CNGA1 – Cyclic nucleotide-gated channel alpha-1 in Homo sapiens [P29973]

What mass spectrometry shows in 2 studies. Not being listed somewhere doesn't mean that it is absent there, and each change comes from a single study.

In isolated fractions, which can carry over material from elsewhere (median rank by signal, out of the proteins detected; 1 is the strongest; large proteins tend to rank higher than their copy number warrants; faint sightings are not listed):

- hippocampus, RIPA buffer extract  rank 940 of 4200 (1 study)
- retina, RIPA buffer extract  rank 1100 of 4600 (1 study)
- hippocampus, lysis buffer extract  rank 1100 of 4300 (1 study)

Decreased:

- human induced pluripotent stem cells 201B7 vs human dermal fibroblasts HDF1388 in culture; iPSC 201B7 vs parental dermal fibroblasts: 1.5x (n=3)